# Sus scrofa CPOX – coproporphyrinogen oxidase

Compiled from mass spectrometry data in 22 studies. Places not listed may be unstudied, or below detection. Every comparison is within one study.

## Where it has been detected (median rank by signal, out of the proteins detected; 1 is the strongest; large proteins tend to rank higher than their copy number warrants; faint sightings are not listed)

  anterior pituitary cells  rank 680 of 6400 (1 study)
  pancreatic ductal organoids  rank 830 of 8300 (1 study)
  liver  rank 620 of 3700 (2 studies, 500 to 740)
  sperm  rank 450 of 1700 (1 study)
  kidney  rank 640 of 3300 (1 study)
  sperm  rank 740 of 1800 (1 study)
  IPEC-J2 cells (Sus scrofa with Salmonella enterica)  rank 830 of 2100 (1 study)
  ileum  rank 1100 of 3300 (1 study)
  skeletal muscle  rank 1000 of 3000 (1 study)
  peripheral blood mononuclear cells  rank 1000 of 2800 (1 study)
  stomach pylorus  rank 1100 of 3000 (1 study)
  distal colon  rank 1200 of 3200 (1 study)
  pancreas  rank 1700 of 6500 (2 studies)
  IPEC-J2 cells  rank 990 of 2000 (1 study)
  jejunum  rank 1300 of 3500 (1 study)
  endometrium  rank 1600 of 5100 (1 study)
  left ventricle  rank 1600 of 5000 (1 study)
  cerebral cortex  rank 1600 of 4600 (1 study)
  proximal colon  rank 1400 of 3500 (1 study)
  stomach fundus  rank 1200 of 2400 (1 study)
  duodenum  rank 1500 of 3500 (1 study)
  right ventricle  rank 1800 of 5000 (1 study)
  caudate nucleus  rank 1900 of 5100 (1 study)
  left atrium  rank 2000 of 5200 (1 study)
  right atrium  rank 2200 of 5200 (1 study)
  granulosa cells  rank 1700 of 3100 (1 study)
  cecum  rank 1900 of 3500 (1 study)
  longissimus dorsi muscle  rank 2400 of 5100 (1 study)
  lung  rank 2900 of 6100 (1 study)
  lung  rank 2600 of 4600 (1 study)
  heart left ventricle  rank 2500 of 3500 (1 study)

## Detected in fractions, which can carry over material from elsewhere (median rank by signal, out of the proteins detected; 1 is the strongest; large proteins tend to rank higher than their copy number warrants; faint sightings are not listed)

  kidney, cytosol  rank 440 of 1600 (1 study)

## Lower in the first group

  longissimus dorsi muscle of large-body Lijiang pigs | 6 months vs 0 months old, large-body Lijiang pigs | 1.7× (n=3)